Title: Peptide methionine sulfoxide reductase (MXR1), Saccharomyces cerevisiae

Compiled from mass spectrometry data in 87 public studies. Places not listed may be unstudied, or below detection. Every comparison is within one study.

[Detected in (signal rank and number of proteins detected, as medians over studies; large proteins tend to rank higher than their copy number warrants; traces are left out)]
- cultured cells  no. 1000 of 3000 (81 studies, middle half 650 to 1300)
- meiotic cells  no. 1100 of 2600 (1 study)
- colonies  no. 1100 of 2500 (1 study)

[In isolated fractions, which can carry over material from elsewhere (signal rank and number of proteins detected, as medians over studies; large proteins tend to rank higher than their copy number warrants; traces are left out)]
- cultured cells, mitochondria  no. 1100 of 4100 (1 study)

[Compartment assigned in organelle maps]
- cytosol  yeast cells

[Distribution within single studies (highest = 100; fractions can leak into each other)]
- fractions of cultured cells: 30 kDa filter retentate 100, 50 kDa filter retentate 32, 100 kDa filter retentate 18
- fractions of cultured cells: cytosol 100, 3,000 g pellet 40, 1,000 g pellet 32, 6,000 g pellet 25, down to 78,000 g pellet 2

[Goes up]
- psr1 psr2 double deletion vs wild type — Saccharomyces cerevisiae P1 strain colonies grown 4 days on GMA medium — 1.6x (n=3)
- nitrogen limitation (C/N 50) vs carbon limitation — Saccharomyces cerevisiae chemostat cultures at dilution rate 0.2 per hour — 3.4x (n=2)
- nitrogen limitation (C/N 115) vs carbon limitation — Saccharomyces cerevisiae chemostat cultures at dilution rate 0.2 per hour — 3.2x (n=2)
- replicatively aged vs young cells, both in normal 2% dextrose — whole-cell extracts of Saccharomyces cerevisiae cells sorted by replicative age — 7.6x (n=3)
- 10 h vs 0 h in sporulation medium — diploid SK1 budding yeast cells — 1.9x (n=3)
- 41°C for 4 h vs 25°C, in wild-type — Saccharomyces cerevisiae BY4741 cells grown in YPD — 1.9x (n=3)
- tif51A-3 eIF5A mutant vs wild-type, both at 25°C — Saccharomyces cerevisiae BY4741 cells grown in YPD — 1.8x (n=3)
- desiccated and rehydrated soluble fraction vs total lysate — clarified lysate of Saccharomyces cerevisiae BY4742 cells from log-phase culture — 1.6x (n=3)
- prior heat shock vs no heat shock, 1 h glucose starvation — haploid Saccharomyces cerevisiae cells grown in SCD medium — 1.6x (n=4)
- prior heat shock vs no heat shock, 20 h glucose starvation — haploid Saccharomyces cerevisiae cells grown in SCD medium — 1.6x (n=4)

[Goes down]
- 12 °C vs 30 °C — Saccharomyces cerevisiae bioethanol strain Ethanol Red grown in anaerobic glucose-limited chemostats — 5x (n=3)
- 8 mM DTT (2 h) vs untreated — whole-cell homogenate of Saccharomyces cerevisiae (strain SSY122) cells grown in SCD medium — 1.5x (n=3)
- ethanol vs glucose as carbon source, wild type — Saccharomyces cerevisiae cells — 2x (n=4)
- Sam37 S194E,S199E,T201E phosphomimetic mutant vs wild type, both at 37 °C — mitochondria isolated from Saccharomyces cerevisiae YPH499 cells — 1.8x (n=4)

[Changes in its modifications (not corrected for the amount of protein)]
- S124 phosphorylation (P40029): 8 days of starvation vs exponential growth, both untreated — Saccharomyces cerevisiae cells grown in SD medium — quantified only in day 8 untreated (n=3)
- S124 phosphorylation (P40029): heat shock vs exponential growth, both untreated — Saccharomyces cerevisiae cells grown in SD medium — quantified only in heat shock untreated (n=3)
- S58 phosphorylation (P40029): 8 days of starvation vs exponential growth, both untreated — Saccharomyces cerevisiae cells grown in SD medium — quantified only in day 8 untreated (n=3)
- S63 phosphorylation (P40029): rapamycin for 1 h vs untreated, in npr1 deletion cells — Saccharomyces cerevisiae cells grown in synthetic dextrose complete medium — 1.7x lower (n=3)